Title: Transmembrane protein 190 (Tmem190) in Mus musculus [Q9D2E9]

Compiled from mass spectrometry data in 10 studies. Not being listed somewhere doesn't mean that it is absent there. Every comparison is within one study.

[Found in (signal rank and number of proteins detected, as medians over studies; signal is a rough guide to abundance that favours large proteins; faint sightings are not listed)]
  sperm	rank 580 of 4200 (3 studies, 230 to 1300)
  round spermatids	rank 2000 of 6100 (2 studies, 600 to 3400)
  testis	rank 2800 of 5500 (4 studies, 2100 to 4000)

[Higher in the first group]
  round spermatids vs late diplotene spermatocytes [sorted male germ cells from mouse testis]: quantified only in Round spermatids (n=3)

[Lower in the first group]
  NHWD870 (4 mg/kg, 3 weeks) vs untreated [testis of six-week-old male C57 mice]: 1.9-fold (n=3)